At2g24280 Alpha/beta-Hydrolases superfamily protein in Arabidopsis thaliana [AT2G24280]

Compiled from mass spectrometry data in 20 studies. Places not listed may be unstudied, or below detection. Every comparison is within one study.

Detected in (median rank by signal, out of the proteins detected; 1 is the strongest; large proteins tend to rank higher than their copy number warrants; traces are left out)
- seed [#1500 of 7800 (1 study)]
- leaf [#1400 of 3700 (3 studies, 370 to 2300)]
- shoot [#2000 of 6100 (2 studies, 1900 to 2100)]
- whole plant [#2100 of 5500 (4 studies, 800 to 3100)]
- seedling [#2100 of 4900 (6 studies, 1700 to 3600)]

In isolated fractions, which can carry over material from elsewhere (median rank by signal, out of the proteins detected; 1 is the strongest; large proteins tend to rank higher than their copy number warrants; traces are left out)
- leaf, cell wall [#240 of 2300 (1 study)]
- leaf nuclei, nuclear extract [#260 of 1600 (1 study)]
- seed, monosomes [#1700 of 6300 (1 study)]
- seed, polysomes [#1800 of 6400 (1 study)]

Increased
- imbibed (48 h) vs after-ripened seeds, monosomal fraction, in seeds of Arabidopsis thaliana accession Col-0: 4.8× (n=3)
- imbibed (48 h) vs freshly harvested seeds, polysomal fraction, in seeds of Arabidopsis thaliana accession Col-0: 9.1× (n=3)
- imbibed (48 h) vs after-ripened seeds, monosomal fraction, in seeds of Arabidopsis thaliana accession Cvi-0: 3.5× (n=3)
- nitrogen starvation vs control with nitrogen, in atg5 knockout, in Arabidopsis thaliana plants: 2.5× (n=4)
- nitrogen starvation vs control with nitrogen, in atg8 nine-gene mutant, in Arabidopsis thaliana plants: 2× (n=4)

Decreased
- Cvi-0 vs Col-0, imbibed seeds, monosomal fraction, in seeds of Arabidopsis thaliana accession Cvi-0 vs seeds of Arabidopsis thaliana accession Col-0: 5.6× (n=3)
- Cvi-0 vs Col-0, imbibed seeds, polysomal fraction, in seeds of Arabidopsis thaliana accession Cvi-0 vs seeds of Arabidopsis thaliana accession Col-0: 5.8× (n=3)
- 72 h white light vs 0 h (etiolated), in whole seedlings of Arabidopsis thaliana Col-0 grown 3 days in the dark: 2.2× (n=3)
- 96 h white light vs 0 h (etiolated), in whole seedlings of Arabidopsis thaliana Col-0 grown 3 days in the dark: 2.5× (n=3)

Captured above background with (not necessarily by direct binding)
- AtGRP7 RNA bait pull-down vs empty beads, in AtGRP7 RNA-bait pull-downs from nuclear protein extract of Arabidopsis thaliana seedlings vs empty-bead pull-downs from nuclear protein extract of Arabidopsis thaliana seedlings: 2.8× (n=4)